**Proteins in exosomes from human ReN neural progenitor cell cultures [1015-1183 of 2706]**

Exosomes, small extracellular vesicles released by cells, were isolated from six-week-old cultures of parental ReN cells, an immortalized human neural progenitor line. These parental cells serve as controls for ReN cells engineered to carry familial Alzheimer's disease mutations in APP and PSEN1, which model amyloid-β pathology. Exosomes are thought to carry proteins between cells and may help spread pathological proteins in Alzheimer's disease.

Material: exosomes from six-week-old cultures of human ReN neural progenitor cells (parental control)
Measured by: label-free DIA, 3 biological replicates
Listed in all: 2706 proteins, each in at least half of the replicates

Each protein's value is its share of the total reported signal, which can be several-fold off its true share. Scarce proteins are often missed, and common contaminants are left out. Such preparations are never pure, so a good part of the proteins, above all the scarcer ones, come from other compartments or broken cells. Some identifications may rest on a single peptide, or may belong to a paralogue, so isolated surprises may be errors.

Complement C4-B (C4B)  37 ppm, annotated in: secreted and synapse
NEDD8-activating enzyme E1 regulatory subunit (NAE1)  37 ppm, annotated in: cell membrane
Thyroid hormone receptor-associated protein 3 (THRAP3)  37 ppm, annotated in: nucleus and nucleoplasm
NAD kinase 2, mitochondrial (NADK2)  37 ppm, annotated in: mitochondrion
Delta(24)-sterol reductase (DHCR24)  37 ppm, annotated in: endoplasmic reticulum and Golgi
Glycine amidinotransferase, mitochondrial (GATM)  37 ppm, annotated in: mitochondrion and cytoplasm
Guanine nucleotide-binding protein subunit alpha-11 (GNA11)  37 ppm, annotated in: cell membrane and cytoplasm
Dihydrolipoyllysine-residue acetyltransferase component of pyruvate dehydrogenase complex, mitochondrial (DLAT)  37 ppm, annotated in: mitochondrion
Small nuclear ribonucleoprotein E (SNRPE)  37 ppm, annotated in: cytoplasm and cytosol
Heat shock protein beta-1 (HSPB1)  37 ppm, annotated in: cytoplasm and nucleus
Protein transport protein Sec61 subunit beta (SEC61B)  36 ppm, annotated in: endoplasmic reticulum
Heterogeneous nuclear ribonucleoproteins A2/B1 (HNRNPA2B1)  36 ppm, annotated in: nucleus and nucleoplasm
Cadherin EGF LAG seven-pass G-type receptor 2 (CELSR2)  36 ppm, annotated in: cell membrane
Probable ATP-dependent RNA helicase DDX6 (DDX6)  36 ppm, annotated in: cytoplasm and p-body
Vinculin (VCL)  36 ppm, annotated in: cell membrane and cell junction
Replication protein A 70 kDa DNA-binding subunit (RPA1)  36 ppm, annotated in: nucleus and pml body
Ubiquitin carboxyl-terminal hydrolase 11 (USP11/USP15)  36 ppm, annotated in: nucleus and cytoplasm
EH domain-containing protein 1 (EHD1)  36 ppm, annotated in: recycling endosome membrane and early endosome membrane
Serrate RNA effector molecule homolog (SRRT)  36 ppm, annotated in: nucleus and nucleoplasm
Eukaryotic translation initiation factor 4 gamma 3 (EIF4G3)  36 ppm
Metastasis-associated protein MTA1 (MTA1)  36 ppm, annotated in: nucleus and cytoplasm
A-kinase anchor protein 8-like (AKAP8L)  36 ppm, annotated in: nucleus and pml body
U5 small nuclear ribonucleoprotein 40 kDa protein (SNRNP40)  36 ppm, annotated in: nucleus
Myosin light polypeptide 6 (MYL6)  36 ppm
Ras-related C3 botulinum toxin substrate 3 (RAC3)  36 ppm, annotated in: cytoplasm and endomembrane system
Coronin-2B (CORO2B)  36 ppm, annotated in: cytoplasm and cytoskeleton
Large subunit GTPase 1 homolog (LSG1)  36 ppm, annotated in: cytoplasm and endoplasmic reticulum
zz_FGCZCont0184_P02769_ALBU_BOVIN blastpHomologue_0.0 (Y-FGCZCont00185)  36 ppm
Mannosyl-oligosaccharide glucosidase (MOGS)  36 ppm, annotated in: endoplasmic reticulum
ADP-ribosylation factor-like protein 8A (ARL8A)  35 ppm, annotated in: late endosome membrane and lysosome
CAAX prenyl protease 1 homolog (ZMPSTE24)  35 ppm, annotated in: endoplasmic reticulum and nucleus
F-box only protein 22 (FBXO22)  35 ppm, annotated in: cytoplasm and nucleus
Ubiquitin carboxyl-terminal hydrolase 14 (USP14)  35 ppm, annotated in: cytoplasm and cell membrane
Small ribosomal subunit protein eS19 (RPS19)  35 ppm, annotated in: cytoplasm and nucleus
Very long-chain specific acyl-CoA dehydrogenase, mitochondrial (ACADVL)  35 ppm, annotated in: mitochondrion
ATP synthase F(1) complex subunit gamma, mitochondrial (ATP5F1C)  35 ppm, annotated in: mitochondrion
Protein disulfide-isomerase TMX3 (TMX3)  35 ppm, annotated in: endoplasmic reticulum
Protein virilizer homolog (VIRMA)  35 ppm, annotated in: nucleus and nucleoplasm
ATP-binding cassette sub-family E member 1 (ABCE1)  35 ppm, annotated in: cytoplasm and mitochondrion
Transcription factor BTF3 homolog 4 (BTF3L4)  35 ppm
Ras-related protein R-Ras (RRAS/RRAS2)  35 ppm, annotated in: cell membrane
Cohesin subunit SA-2 (STAG2)  35 ppm, annotated in: nucleus and chromosome
Signal peptide peptidase (HM13)  35 ppm, annotated in: endoplasmic reticulum and membrane
Prolyl 4-hydroxylase subunit alpha-1 (P4HA1)  35 ppm, annotated in: endoplasmic reticulum
Collagen alpha-3(VI) chain (COL6A3)  35 ppm, annotated in: secreted and extracellular space
Ubiquitin-like modifier-activating enzyme 6 (UBA6)  35 ppm
Protein KRI1 homolog (KRI1)  34 ppm
Cytochrome b-c1 complex subunit 1, mitochondrial (UQCRC1)  34 ppm, annotated in: mitochondrion
Protein phosphatase 1 regulatory subunit 12A (PPP1R12A)  34 ppm, annotated in: cytoplasm and cytoskeleton
Cleavage and polyadenylation specificity factor subunit 7 (CPSF7)  34 ppm, annotated in: nucleus and cytoplasm
Rab3 GTPase-activating protein non-catalytic subunit (RAB3GAP2)  34 ppm, annotated in: cytoplasm and endoplasmic reticulum
Formin-binding protein 4 (FNBP4)  34 ppm
Extracellular sulfatase Sulf-2 (SULF2)  34 ppm, annotated in: endoplasmic reticulum and Golgi
Ribosomal L1 domain-containing protein 1 (RSL1D1)  34 ppm, annotated in: nucleus and nucleolus
Transmembrane 9 superfamily member 4 (TM9SF4)  34 ppm, annotated in: membrane and Golgi
Aldo-keto reductase family 1 member B1 (AKR1B1)  34 ppm, annotated in: cytoplasm
zz_FGCZCont0256_P15252_REF_HEVBR blastpHomologue_1.0e-96 (Y-FGCZCont00257)  34 ppm
Microsomal glutathione S-transferase 1 (MGST1)  34 ppm, annotated in: endoplasmic reticulum and mitochondrion
Glycogen [starch] synthase, muscle (GYS1)  34 ppm
DDB1- and CUL4-associated factor 1 (DCAF1)  34 ppm, annotated in: cytoplasm and nucleus
Zinc finger CCCH domain-containing protein 13 (ZC3H13)  34 ppm, annotated in: nucleus and nucleoplasm
ATP-dependent DNA helicase Q1 (RECQL)  34 ppm, annotated in: nucleus
Na(+)/H(+) exchange regulatory cofactor NHE-RF1 (NHERF1)  34 ppm, annotated in: cytoplasm and apical cell membrane
Tricarboxylate transport protein, mitochondrial (SLC25A1)  34 ppm, annotated in: mitochondrion
Metalloproteinase inhibitor 3 (TIMP3)  33 ppm, annotated in: secreted and extracellular space
Omega-amidase NIT2 (NIT2)  33 ppm, annotated in: cytoplasm
Scaffold attachment factor B1 (SAFB)  33 ppm, annotated in: nucleus
Vacuolar protein sorting-associated protein 16 homolog (VPS16)  33 ppm, annotated in: late endosome membrane and lysosome
RNA cytosine C(5)-methyltransferase NSUN2 (NSUN2)  33 ppm, annotated in: nucleus and nucleolus
Mannosyl-oligosaccharide 1,2-alpha-mannosidase IC (MAN1C1)  33 ppm, annotated in: Golgi
Histone-binding protein RBBP7 (RBBP7)  33 ppm, annotated in: nucleus
Spectrin beta chain, non-erythrocytic 2 (SPTBN2/SPTBN1)  33 ppm, annotated in: cytoplasm and cytoskeleton
Cysteine--tRNA ligase, cytoplasmic (CARS1)  33 ppm, annotated in: cytoplasm
ENSEMBL:ENSBTAP00000014147 (Bos taurus) 12 kDa protein (Y-FGCZCont00464)  33 ppm
Probable ATP-dependent RNA helicase DDX17 (DDX17)  33 ppm, annotated in: nucleus and nucleolus
Telomeric repeat-binding factor 2-interacting protein 1 (TERF2IP)  33 ppm, annotated in: nucleus and cytoplasm
Pyruvate dehydrogenase E1 component subunit alpha, somatic form, mitochondrial (PDHA1)  33 ppm, annotated in: mitochondrion
Phosphoacetylglucosamine mutase (PGM3)  33 ppm
Serine/threonine-protein kinase DCLK2 (DCLK2)  33 ppm, annotated in: cytoplasm and cytoskeleton
Signal recognition particle subunit SRP72 (SRP72)  33 ppm, annotated in: cytoplasm and endoplasmic reticulum
1-phosphatidylinositol 4,5-bisphosphate phosphodiesterase gamma-1 (PLCG1)  33 ppm, annotated in: cell projection and lamellipodium
NADPH:adrenodoxin oxidoreductase, mitochondrial (FDXR)  33 ppm, annotated in: mitochondrion
Dihydropyrimidinase-related protein 4 (DPYSL4)  33 ppm, annotated in: cytoplasm
Coatomer subunit delta (ARCN1)  33 ppm, annotated in: cytoplasm and Golgi
Insulin-like growth factor 2 mRNA-binding protein 3 (IGF2BP3/IGF2BP2)  33 ppm, annotated in: nucleus and cytoplasm
Signal recognition particle 14 kDa protein (SRP14)  33 ppm, annotated in: cytoplasm
ATP-binding cassette sub-family F member 1 (ABCF1)  33 ppm, annotated in: cytoplasm and nucleus
Ceruloplasmin (CP)  33 ppm, annotated in: secreted
Ubiquitin-protein ligase E3A (UBE3A)  32 ppm, annotated in: cytoplasm and nucleus
PRA1 family protein 2 (PRAF2)  32 ppm, annotated in: endosome membrane
Ly6/PLAUR domain-containing protein 1 (LYPD1)  32 ppm, annotated in: cell membrane
Neuronal cell adhesion molecule (NRCAM)  32 ppm, annotated in: cell membrane and cell projection
Mitochondrial 2-oxoglutarate/malate carrier protein (SLC25A11)  32 ppm, annotated in: mitochondrion
Tropomyosin beta chain (TPM2/TPM4)  32 ppm, annotated in: cytoplasm and cytoskeleton
Luc7-like protein 3 (LUC7L3)  32 ppm, annotated in: nucleus
Transmembrane protein 33 (TMEM33)  32 ppm, annotated in: endoplasmic reticulum and melanosome
V-type proton ATPase subunit B, brain isoform (ATP6V1B2)  32 ppm, annotated in: apical cell membrane and melanosome
Serine/arginine-rich splicing factor 1 (SRSF1)  32 ppm, annotated in: cytoplasm and nucleus
Neuronal-specific septin-3 (SEPTIN3)  32 ppm, annotated in: cytoplasm and cytoskeleton
Aflatoxin B1 aldehyde reductase member 2 (AKR7A2)  32 ppm, annotated in: mitochondrion and Golgi
Serine/threonine-protein phosphatase 4 regulatory subunit 3A (PPP4R3A)  32 ppm, annotated in: cytoplasm and cytoskeleton
Sushi repeat-containing protein SRPX (SRPX)  32 ppm, annotated in: cell surface
Cation-independent mannose-6-phosphate receptor (IGF2R)  32 ppm, annotated in: Golgi and endosome membrane
Endoplasmic reticulum resident protein 29 (ERP29)  32 ppm, annotated in: endoplasmic reticulum and melanosome
Ethanolamine-phosphate cytidylyltransferase (PCYT2)  32 ppm
Transportin-2 (TNPO2/TNPO1)  32 ppm, annotated in: cytoplasm and nucleus
LisH domain-containing protein ARMC9 (ARMC9)  32 ppm, annotated in: cytoplasm and cytoskeleton
BRISC and BRCA1-A complex member 1 (BABAM1)  32 ppm, annotated in: cytoplasm and nucleus
S-adenosylmethionine synthase isoform type-2 (MAT2A)  32 ppm
Calmegin (CLGN)  32 ppm, annotated in: endoplasmic reticulum
Small ribosomal subunit protein eS10 (RPS10)  32 ppm, annotated in: cytoplasm and nucleus
Histone acetyltransferase type B catalytic subunit (HAT1)  32 ppm, annotated in: nucleus and mitochondrion
Amine oxidase [flavin-containing] B (MAOB)  32 ppm, annotated in: mitochondrion
pre-rRNA 2'-O-ribose RNA methyltransferase FTSJ3 (FTSJ3)  32 ppm, annotated in: nucleus and nucleolus
Rho guanine nucleotide exchange factor 1 (ARHGEF1)  31 ppm, annotated in: cytoplasm and membrane
Sterol-4-alpha-carboxylate 3-dehydrogenase, decarboxylating (NSDHL)  31 ppm, annotated in: endoplasmic reticulum and lipid droplet
Glutaryl-CoA dehydrogenase, mitochondrial (GCDH)  31 ppm, annotated in: mitochondrion
Protein FAM234A (FAM234A)  31 ppm, annotated in: membrane
Serine hydroxymethyltransferase, cytosolic (SHMT1/SHMT2)  31 ppm, annotated in: cytoplasm
Carbonyl reductase [NADPH] 1 (CBR1)  31 ppm, annotated in: cytoplasm
Glutamine synthetase (GLUL)  31 ppm, annotated in: cytoplasm and cytosol
SWI/SNF-related matrix-associated actin-dependent regulator of chromatin subfamily D member 1 (SMARCD1)  31 ppm, annotated in: nucleus
WASH complex subunit 2A (WASHC2A/WASHC2C)  31 ppm, annotated in: early endosome membrane and cell membrane
Transmembrane 9 superfamily member 2 (TM9SF2)  31 ppm, annotated in: endosome membrane and Golgi
Regulator of nonsense transcripts 1 (UPF1)  31 ppm, annotated in: cytoplasm and p-body
Kinesin-1 heavy chain (KIF5B)  31 ppm, annotated in: cytoplasm and cytoskeleton
Serine/threonine-protein phosphatase 4 regulatory subunit 2 (PPP4R2)  31 ppm, annotated in: cytoplasm and cytoskeleton
Talin-1 (TLN1)  31 ppm, annotated in: cell projection and ruffle membrane
Calpain-1 catalytic subunit (CAPN1)  31 ppm, annotated in: cytoplasm and cell membrane
Ras-related protein Rab-5B (RAB5B)  31 ppm, annotated in: cell membrane and early endosome membrane
Ras-related protein Rab-1B (RAB1B)  31 ppm, annotated in: cytoplasm and membrane
CD151 antigen (CD151)  30 ppm, annotated in: cell membrane
Ras-related protein Ral-B (RALB)  30 ppm, annotated in: cell membrane and midbody
Glutathione S-transferase Mu 3 (GSTM3)  30 ppm, annotated in: cytoplasm
Guanine nucleotide-binding protein G(I)/G(S)/G(T) subunit beta-2 (GNB2)  30 ppm, annotated in: cytoplasm and perinuclear region
DNA replication licensing factor MCM6 (MCM6)  30 ppm, annotated in: nucleus and chromosome
Sideroflexin-3 (SFXN3)  30 ppm, annotated in: mitochondrion
ADP/ATP translocase 1 (SLC25A4/SLC25A6)  30 ppm, annotated in: mitochondrion and membrane
Protein transport protein Sec31A (SEC31A)  30 ppm, annotated in: cytoplasm and cytoplasmic vesicle
Cation-dependent mannose-6-phosphate receptor (M6PR)  30 ppm, annotated in: lysosome
Activator of 90 kDa heat shock protein ATPase homolog 1 (AHSA1)  30 ppm, annotated in: cytoplasm and cytosol
Tetraspanin-6 (TSPAN6)  30 ppm, annotated in: membrane
Divergent protein kinase domain 1C (DIPK1C)  30 ppm, annotated in: endoplasmic reticulum
Regucalcin (RGN)  30 ppm, annotated in: cytoplasm
DNA-directed RNA polymerases I, II, and III subunit RPABC1 (POLR2E)  30 ppm, annotated in: nucleus and nucleolus
Regulator of microtubule dynamics protein 3 (RMDN3)  30 ppm, annotated in: mitochondrion and cytoplasm
Adenylosuccinate synthetase isozyme 2 (ADSS2)  30 ppm, annotated in: cytoplasm and mitochondrion
Integrin alpha-6 (ITGA6)  30 ppm, annotated in: cell membrane
Sorbitol dehydrogenase (SORD)  30 ppm, annotated in: mitochondrion and cell projection
Protein ERGIC-53 (LMAN1)  30 ppm, annotated in: endoplasmic reticulum and Golgi
ENSEMBL:ENSBTAP00000024146 (Bos taurus) similar to alpha-2-macroglobulin isoform 1 (Y-FGCZCont00477)  30 ppm
Q2UVX4 SWISS-PROT:Q2UVX4 (Bos taurus) Complement C3 precursor (Y-FGCZCont00351)  30 ppm
Protein NipSnap homolog 1 (NIPSNAP1)  30 ppm, annotated in: mitochondrion
V-type proton ATPase 16 kDa proteolipid subunit c (ATP6V0C)  30 ppm, annotated in: cytoplasmic vesicle and clathrin-coated vesicle membrane
Arginine and glutamate-rich protein 1 (ARGLU1)  30 ppm, annotated in: nucleus and chromosome
Eukaryotic translation initiation factor 3 subunit K (EIF3K)  30 ppm, annotated in: nucleus and cytoplasm
Dihydropyrimidine dehydrogenase [NADP(+)] (DPYD)  30 ppm, annotated in: cytoplasm
Phosphatidylinositol 5-phosphate 4-kinase type-2 alpha (PIP4K2A)  30 ppm, annotated in: cell membrane and nucleus
Plasma membrane ascorbate-dependent reductase CYBRD1 (CYBRD1)  30 ppm, annotated in: cell membrane and apical cell membrane
Nuclear cap-binding protein subunit 1 (NCBP1)  30 ppm, annotated in: nucleus and cytoplasm
Fanconi anemia group J protein (BRIP1)  30 ppm, annotated in: nucleus and cytoplasm
Kinesin light chain 1 (KLC1)  30 ppm, annotated in: cell projection and growth cone
RRP12-like protein (RRP12)  29 ppm, annotated in: nucleus and nucleolus
Tubulin gamma-1 chain (TUBG1)  29 ppm, annotated in: cytoplasm and cytoskeleton
Microtubule-associated protein 1A (MAP1A)  29 ppm, annotated in: cytoplasm and cytoskeleton
Epidermal growth factor receptor (EGFR)  29 ppm, annotated in: cell membrane and endoplasmic reticulum
U1 small nuclear ribonucleoprotein A (SNRPA)  29 ppm, annotated in: nucleus
Paraspeckle component 1 (PSPC1)  29 ppm, annotated in: nucleus and nucleolus
Fibulin-2 (FBLN2)  29 ppm, annotated in: secreted and extracellular space